**Proteins of the outer tissue of Asparagus officinalis storage roots (1 to 269 of 1887)**

Asparagus stores fructans, chains of fructose built on sucrose, in fleshy storage roots that keep growing throughout the life of the plant. Storage roots were taken from plants two months after sowing, during the fern growth phase. Frozen cross-sections were cored with punches so that the outer ring could be collected separately. This outer sample holds the multilayered epidermis, the suberized exodermis and the outer cortex.

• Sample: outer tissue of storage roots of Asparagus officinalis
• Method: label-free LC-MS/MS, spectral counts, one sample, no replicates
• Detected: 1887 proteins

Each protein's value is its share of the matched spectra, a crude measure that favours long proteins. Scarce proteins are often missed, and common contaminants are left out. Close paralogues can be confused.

• 1150696703, protein synthesis inhibitor I-like [2.2%]
• 1150696685, uncharacterized protein LOC109835714 [1.8%]
• 1150714836, uncharacterized protein LOC109843536 [1.4%]
• 1150735065, probable linoleate 9S-lipoxygenase 5 [1.3%]
• 1150698841, fructose-bisphosphate aldolase 1, cytoplasmic [1.1%]
• 1150696705, protein synthesis inhibitor I-like [1.1%]
• 1150726455, enolase [1%]
• 1150742861, beta-glucosidase 24-like [0.79%]
• 1150698724, glyceraldehyde-3-phosphate dehydrogenase 2, cytosolic [0.79%]
• 1150745153, adenosylhomocysteinase-like [0.76%]
• 1150733302, linoleate 9S-lipoxygenase 6-like [0.75%]
• 1150743687, alcohol dehydrogenase 1-like [0.74%]
• 1150676793, heat shock protein 81-1-like [0.69%]
• 1150691322, phosphoglycerate kinase, cytosolic [0.64%]
• 1150715674, 5-methyltetrahydropteroyltriglutamate--homocysteine methyltransferase 2-like isoform X1 [0.6%]
• 1150717561, trans-resveratrol di-O-methyltransferase-like [0.55%]
• 1150682839, actin-like [0.54%]
• 1150710270, ubiquitin-NEDD8-like protein RUB1 [0.52%]
• 1150725461, UTP--glucose-1-phosphate uridylyltransferase [0.52%]
• 1150713943, heat shock cognate 70 kDa protein 2-like [0.51%]
• 1150713737, elongation factor 1-alpha [0.51%]
• 1150698935, monodehydroascorbate reductase-like [0.49%]
• 1150719005, phospholipase D alpha 1-like [0.49%]
• 1150720164, ATP synthase subunit beta, mitochondrial, partial [0.47%]
• 1150691709, elongation factor 2 [0.46%]
• 1150709398, major latex allergen Hev b 5 [0.43%]
• 1150719246, sucrose synthase 2 [0.4%]
• 1150677714, luminal-binding protein 3-like [0.39%]
• 1150689996, dehydrin HIRD11-like [0.39%]
• 1150689987, 5-methyltetrahydropteroyltriglutamate--homocysteine methyltransferase 2 [0.38%]
• 1150732172, 6(G)-fructosyltransferase-like [0.38%]
• 1150732907, linoleate 9S-lipoxygenase 6-like [0.38%]
• 1150748096, endoplasmin homolog [0.38%]
• 1150669416, trans-resveratrol di-O-methyltransferase-like [0.36%]
• 1150724856, 14-3-3-like protein GF14-E [0.35%]
• 1150731133, pathogenesis-related protein 1 [0.35%]
• 1150707528, aldehyde dehydrogenase family 2 member B7, mitochondrial-like [0.34%]
• 1150686642, 2,3-bisphosphoglycerate-independent phosphoglycerate mutase [0.34%]
• 1150734655, calreticulin-like [0.33%]
• 1150713664, 40S ribosomal protein S4-1-like [0.32%]
• 1150725079, chaperonin CPN60-2, mitochondrial [0.32%]
• 1150679999, eukaryotic initiation factor 4A-8 [0.31%]
• 1150739418, nodulin-related protein 1-like [0.3%]
• 1150676669, phosphoenolpyruvate carboxylase 2 [0.3%]
• 1150669654, malate dehydrogenase [0.3%]
• 1150679697, heat shock 70 kDa protein 15-like [0.3%]
• 1150745108, calnexin homolog [0.29%]
• 1150724965, elongation factor 1-gamma 2-like [0.29%]
• 1150732840, phosphoglucomutase, cytoplasmic 1-like [0.28%]
• 1150746757, trans-resveratrol di-O-methyltransferase-like isoform X1 [0.28%]
• 1150743038, protein disulfide-isomerase-like [0.28%]
• 1150682544, tubulin beta-8 chain [0.28%]
• 1150712736, clathrin heavy chain 1 [0.28%]
• 1150680829, formate dehydrogenase, mitochondrial [0.27%]
• 1150748437, cell division cycle protein 48 homolog [0.26%]
• 1150690630, tubulin alpha chain [0.26%]
• 1150732196, heat shock 70 kDa protein, mitochondrial [0.26%]
• 1150714554, uncharacterized protein LOC109843404 [0.26%]
• 1150724791, triosephosphate isomerase, cytosolic [0.26%]
• 1150701817, aconitate hydratase, cytoplasmic-like [0.26%]
• 1150734001, 2,3-bisphosphoglycerate-independent phosphoglycerate mutase-like [0.25%]
• 1150684287, pyruvate kinase 1, cytosolic [0.25%]
• 1150672348, 60S ribosomal protein L6-2-like [0.25%]
• 1150736248, heat shock protein 83 [0.24%]
• 1150715617, uncharacterized protein LOC109843887 [0.24%]
• 1150736874, subtilisin-like protease SBT1.7 isoform X1 [0.23%]
• 1150746636, hsp70-Hsp90 organizing protein 2-like [0.23%]
• 1150732927, lactoylglutathione lyase-like [0.22%]
• 1150696589, V-type proton ATPase catalytic subunit A-like [0.22%]
• 1150669461, dehydrin COR410-like [0.22%]
• 1150696701, uncharacterized protein LOC109835718 [0.22%]
• 1150701252, puromycin-sensitive aminopeptidase isoform X1 [0.22%]
• 1150697775, adenosine kinase 2-like isoform X1 [0.22%]
• 1150729565, L-ascorbate peroxidase, cytosolic [0.21%]
• 1150696295, pyrophosphate--fructose 6-phosphate 1-phosphotransferase subunit beta-like [0.21%]
• 1150719481, allene oxide synthase 2-like [0.21%]
• 1150676193, ADP,ATP carrier protein 1, mitochondrial-like [0.2%]
• 1150746529, 60S ribosomal protein L5-like [0.2%]
• 1150721847, uncharacterized protein LOC109846732 [0.2%]
• 1150709999, pyrophosphate-energized vacuolar membrane proton pump-like [0.2%]
• 1150724326, uncharacterized protein YFR016C-like [0.2%]
• 1150672090, guanine nucleotide-binding protein subunit beta-like protein [0.2%]
• 1150693015, 14-3-3-like protein B isoform X1 [0.2%]
• 1150749462, cytosolic sulfotransferase 17-like [0.19%]
• 1150743087, glyceraldehyde-3-phosphate dehydrogenase 3, cytosolic-like isoform X1 [0.19%]
• 1150732388, L-ascorbate peroxidase 2, cytosolic [0.19%]
• 1150706797, malate dehydrogenase, mitochondrial [0.19%]
• 1150714178, 2-oxoglutarate dehydrogenase, mitochondrial-like [0.19%]
• 1150712652, D-3-phosphoglycerate dehydrogenase 1, chloroplastic-like [0.18%]
• 1150736128, histone H2B.11-like [0.18%]
• 1150692032, sucrose synthase 2-like [0.18%]
• 1150722968, catalase isozyme A-like [0.18%]
• 1150680555, uncharacterized protein LOC109828911 [0.18%]
• 1150689311, annexin D7-like [0.18%]
• 1150701581, 70 kDa peptidyl-prolyl isomerase-like isoform X1 [0.18%]
• 1150729686, ricin B-like lectin R40C1 [0.18%]
• 1150699318, peptidyl-prolyl cis-trans isomerase-like [0.18%]
• 1150690275, 60S ribosomal protein L4-1-like, partial [0.18%]
• 1150677426, 60S ribosomal protein L18a [0.17%]
• 1150697923, succinate--CoA ligase [0.17%]
• 1150730666, ruBisCO large subunit-binding protein subunit alpha-like [0.17%]
• 1150716570, formate--tetrahydrofolate ligase [0.17%]
• 1150701999, L-ascorbate oxidase homolog [0.17%]
• 1150709222, chaperone protein ClpB1-like [0.17%]
• 1150708610, uncharacterized protein LOC109840669 [0.17%]
• 1150724850, GDP-mannose 3,5-epimerase 1 [0.17%]
• 1150692454, coatomer subunit alpha-1-like [0.17%]
• 1150672880, acetyl-CoA acetyltransferase, cytosolic 1-like [0.17%]
• 1150692919, annexin D2-like [0.17%]
• 1150700801, elongation factor Tu, mitochondrial-like [0.17%]
• 1150747822, primary amine oxidase-like [0.16%]
• 1150737082, heat shock cognate 70 kDa protein 2-like [0.16%]
• 1150728218, clathrin light chain 2-like [0.16%]
• 1150699082, 40S ribosomal protein S14-3 [0.16%]
• 1150733449, 60S ribosomal protein L9-like [0.16%]
• 1150722646, superoxide dismutase [0.16%]
• 1150704764, patellin-3-like [0.16%]
• 1150738118, cysteine synthase-like [0.16%]
• 1150708679, 40S ribosomal protein S8-like [0.16%]
• 1150690489, glucose-6-phosphate isomerase, cytosolic [0.15%]
• 1150746072, selenium-binding protein 1-like [0.15%]
• 1150705744, probable 6-phosphogluconolactonase 4, chloroplastic [0.15%]
• 1150724998, 60S ribosomal protein L8-like [0.15%]
• 1150742273, pyruvate dehydrogenase E1 component subunit alpha-1, mitochondrial-like [0.15%]
• 1150695887, probable mitochondrial-processing peptidase subunit beta, mitochondrial, partial [0.15%]
• 1150732887, V-type proton ATPase subunit B 1-like [0.15%]
• 1150684453, glucose-6-phosphate 1-dehydrogenase, cytoplasmic isoform [0.15%]
• 1150693384, 40S ribosomal protein S19-like [0.15%]
• 1150700427, S-norcoclaurine synthase 2-like [0.15%]
• 1150734773, methylenetetrahydrofolate reductase 1-like [0.15%]
• 1150725869, dihydrolipoyl dehydrogenase, mitochondrial isoform X2 [0.15%]
• 1150683030, ran-binding protein 1 homolog c-like [0.15%]
• 1150698413, 60S ribosomal protein L3-like isoform X1 [0.15%]
• 1150689366, probable ATP synthase 24 kDa subunit, mitochondrial [0.14%]
• 1150671288, leucine aminopeptidase 2, chloroplastic-like [0.14%]
• 1150673361, scopoletin glucosyltransferase-like [0.14%]
• 1150692073, alanine aminotransferase 2-like [0.14%]
• 1150724301, ATPase 11, plasma membrane-type [0.14%]
• 1150700831, alanine--tRNA ligase [0.14%]
• 1150670745, CBS domain-containing protein CBSX3, mitochondrial [0.14%]
• 1150722170, uncharacterized protein LOC109846926 [0.14%]
• 1150731642, ubiquitin carboxyl-terminal hydrolase 12-like [0.14%]
• 1150725807, 40S ribosomal protein S3-3-like [0.14%]
• 1150725204, phosphatidylglycerol/phosphatidylinositol transfer protein-like [0.14%]
• 1150679756, ATP synthase subunit d, mitochondrial-like [0.14%]
• 1150735249, UDP-glucuronic acid decarboxylase 6 [0.14%]
• 1150712820, ATP-citrate synthase beta chain protein 1 [0.14%]
• 1150693021, 40S ribosomal protein S6 isoform X1 [0.14%]
• 1150687213, superoxide dismutase [0.14%]
• 1150696891, 40S ribosomal protein S3a-like [0.14%]
• 1150734134, monodehydroascorbate reductase 5, mitochondrial isoform X1 [0.14%]
• 1150742817, serine hydroxymethyltransferase 4-like [0.14%]
• 1150725342, S-adenosylmethionine synthase 1-like [0.14%]
• 1150727868, glutamine synthetase, chloroplastic [0.14%]
• 1150718770, isoflavone reductase-like protein [0.13%]
• 1150732349, glutamine synthetase cytosolic isozyme 1 [0.13%]
• 1150710224, GTP-binding nuclear protein Ran-2 [0.13%]
• 1150676538, allene oxide cyclase, chloroplastic-like [0.13%]
• 1150749858, 40S ribosomal protein S5-like [0.13%]
• 1150683891, protein disulfide-isomerase-like [0.13%]
• 1150699286, endoplasmin homolog [0.13%]
• 1150710552, 60S ribosomal protein L7-4-like isoform X2 [0.13%]
• 1150694023, succinate dehydrogenase [ubiquinone] flavoprotein subunit, mitochondrial [0.13%]
• 1150694305, sulfite reductase [ferredoxin], chloroplastic-like [0.13%]
• 1150702360, guanosine nucleotide diphosphate dissociation inhibitor 1 [0.13%]
• 1150676686, aspartate aminotransferase, cytoplasmic [0.13%]
• 1150736159, caffeic acid 3-O-methyltransferase-like [0.13%]
• 1150733650, elongation factor 1-delta 1-like [0.13%]
• 1150684479, glyceraldehyde-3-phosphate dehydrogenase 3, cytosolic [0.13%]
• 1150721254, dnaJ protein homolog [0.13%]
• 1150668743, chaperonin 60 subunit beta 2, chloroplastic [0.13%]
• 1150739911, probable 2-oxoglutarate-dependent dioxygenase AOP1 [0.13%]
• 1150726043, luminal-binding protein 2 [0.13%]
• 1150735233, tricetin 3',4',5'-O-trimethyltransferase-like [0.12%]
• 1150716701, nascent polypeptide-associated complex subunit alpha-like protein 1 [0.12%]
• 1150735648, late embryogenesis abundant protein 1-like [0.12%]
• 1150725541, GTP-binding protein SAR1A-like isoform X2 [0.12%]
• 1150699888, transketolase, chloroplastic [0.12%]
• 1150686710, villin-2 [0.12%]
• 1150708667, peroxidase 72-like [0.12%]
• 1150699637, 6-phosphogluconate dehydrogenase, decarboxylating 1 [0.12%]
• 1150700483, sulfite oxidase [0.12%]
• 1150682434, 60S acidic ribosomal protein P0 [0.12%]
• 1150696492, mitochondrial outer membrane protein porin 1-like [0.12%]
• 1150696591, betaine aldehyde dehydrogenase 1, chloroplastic-like [0.12%]
• 1150710750, T-complex protein 1 subunit beta [0.12%]
• 1150707055, heat shock protein 81-1-like [0.12%]
• 1150679093, peroxisomal fatty acid beta-oxidation multifunctional protein [0.12%]
• 1150672824, cycloartenol synthase 2-like [0.12%]
• 1150708514, elongation factor 2-like [0.12%]
• 1150697666, protein disulfide isomerase-like 1-4 [0.12%]
• 1150733828, 6(G)-fructosyltransferase-like [0.12%]
• 1150744006, 40S ribosomal protein S10-1-like [0.12%]
• 1150697781, phenylalanine ammonia-lyase-like [0.12%]
• 1150676049, pyrophosphate--fructose 6-phosphate 1-phosphotransferase subunit alpha-like isoform X1 [0.12%]
• 1150725279, 40S ribosomal protein S15 [0.11%]
• 1150694291, 60S ribosomal protein L13a-4 [0.11%]
• 1150687511, protein disulfide isomerase-like 2-2 [0.11%]
• 1150725684, glutathione reductase, cytosolic-like [0.11%]
• 1150684515, probable aspartyl aminopeptidase [0.11%]
• 1150732773, T-complex protein 1 subunit theta [0.11%]
• 1150704685, elongation factor 1-alpha-like [0.11%]
• 1150712985, CBS domain-containing protein CBSX3, mitochondrial-like [0.11%]
• 1150727243, glutathione S-transferase DHAR2-like [0.11%]
• 1150747233, 60S ribosomal protein L21-2-like [0.11%]
• 1150699438, eukaryotic translation initiation factor 3 subunit A-like [0.11%]
• 1150713512, 1-Cys peroxiredoxin PER1 [0.11%]
• 1150689818, methyl-CpG-binding domain-containing protein 11-like isoform X1 [0.11%]
• 1150732595, aminopeptidase M1-like [0.11%]
• 1150736976, 14-3-3-like protein isoform X1 [0.11%]
• 1150672176, V-type proton ATPase subunit G 1-like [0.11%]
• 1150736326, 26S protease regulatory subunit 8 homolog A [0.11%]
• 1150684862, probable alpha-mannosidase At5g13980 isoform X1 [0.11%]
• 1150684607, 6-phosphogluconate dehydrogenase, decarboxylating 2, chloroplastic-like [0.11%]
• 1150708519, ADP-ribosylation factor 1-like [0.11%]
• 1150750720, glyceraldehyde-3-phosphate dehydrogenase 2, cytosolic-like [0.11%]
• 1150726435, 60S ribosomal protein L10a [0.11%]
• 1150716707, probable phosphoglucomutase, cytoplasmic 1 [0.1%]
• 1150670611, 40S ribosomal protein S17-like [0.1%]
• 1150698221, 3-ketoacyl-CoA thiolase 2, peroxisomal-like [0.1%]
• 1150690481, coatomer subunit gamma-2 [0.1%]
• 1150674576, mitochondrial-processing peptidase subunit alpha-like [0.1%]
• 1150713065, zingipain-2-like isoform X1 [0.1%]
• 1150708478, ATP-dependent 6-phosphofructokinase 6-like [0.1%]
• 1150700399, tripeptidyl-peptidase 2 [0.1%]
• 1150670502, probable 60S ribosomal protein L14 [0.1%]
• 1150675804, 26S proteasome regulatory subunit 4 homolog A-like [0.1%]
• 1150700865, delta(24)-sterol reductase-like [0.1%]
• 1150729147, pyruvate kinase, cytosolic isozyme [0.1%]
• 1150733529, aspartate aminotransferase, chloroplastic isoform X1 [0.1%]
• 1150713416, elongation factor 1-beta-like [0.1%]
• 1150735630, 60S ribosomal protein L19-3 [0.1%]
• 1150695932, 1,2-dihydroxy-3-keto-5-methylthiopentene dioxygenase 2-like [0.1%]
• 1150716984, peptidyl-prolyl cis-trans isomerase CYP19-4-like isoform X1 [0.1%]
• 1150686433, glycine--tRNA ligase, mitochondrial 1 [0.1%]
• 1150747380, uncharacterized protein LOC109825390 [0.1%]
• 1150696488, V-type proton ATPase subunit C [0.1%]
• 1150713080, ricin B-like lectin R40G3 [0.1%]
• 1150677770, pyruvate kinase, cytosolic isozyme [0.1%]
• 1150681690, 60S ribosomal protein L26-2-like [0.099%]
• 1150701447, dihydrolipoyllysine-residue acetyltransferase component 3 of pyruvate dehydrogenase complex, mitochondrial-like [0.099%]
• 1150677926, 60S ribosomal protein L23A [0.099%]
• 1150745106, ribonuclease TUDOR 2-like [0.099%]
• 1150713946, 60S ribosomal protein L35-like [0.098%]
• 1150698939, 60S acidic ribosomal protein P2A-like [0.096%]
• 1150710719, 60S ribosomal protein L13-1-like [0.096%]
• 1150730870, protein transport protein SEC31 homolog B [0.096%]
• 1150717102, mitochondrial dicarboxylate/tricarboxylate transporter DTC-like [0.096%]
• 1150726654, uncharacterized protein LOC109848860 [0.095%]
• 1150732307, cyclase-associated protein 1-like [0.095%]
• 1150693809, probable 2-oxoglutarate-dependent dioxygenase At5g05600 [0.094%]
• 1150676705, peroxiredoxin-2C-like [0.093%]
• 1150733465, UDP-arabinopyranose mutase 3 [0.093%]
• 1150676410, cytosolic isocitrate dehydrogenase [0.093%]
• 1150718092, NADH-cytochrome b5 reductase-like protein [0.093%]
• 1150710624, uncharacterized protein LOC109841390 [0.093%]
• 1150718949, glutamate decarboxylase 1-like [0.093%]
• 1150709360, fumarylacetoacetase-like [0.093%]
• 1150736100, probable carboxylesterase 2 [0.092%]
• 1150713005, triosephosphate isomerase, cytosolic-like isoform X1 [0.092%]
• 1150680937, fructose-bisphosphate aldolase 1, chloroplastic-like [0.092%]
• 1150733981, serine hydroxymethyltransferase, mitochondrial [0.092%]
• 1150709851, D-3-phosphoglycerate dehydrogenase 1, chloroplastic isoform X1 [0.092%]
• 1150698726, stromal 70 kDa heat shock-related protein, chloroplastic-like [0.091%]
• 1150736851, 10 kDa chaperonin, mitochondrial-like [0.091%]
• 1150718355, 40S ribosomal protein S7 [0.091%]
• 1150718989, gamma-aminobutyrate transaminase 1, mitochondrial-like [0.09%]
• 1150735433, 40S ribosomal protein S11 [0.09%]
• 1150748044, dihydrolipoyllysine-residue succinyltransferase component of 2-oxoglutarate dehydrogenase complex 1, mitochondrial-like [0.089%]

Proteins similar to ribosome-inactivating proteins (annotated as protein synthesis inhibitor I-like) and several 9S-lipoxygenases rank near the top, alongside the glycolytic enzymes aldolase, enolase, glyceraldehyde-3-phosphate dehydrogenase and phosphoglycerate kinase. Enzymes that handle sucrose and fructans are also detected, including sucrose synthase 2 and a 6(G)-fructosyltransferase-like protein. Values are each protein's share of the sample's spectral counts, not amounts, and spectral counts tend to favour large proteins.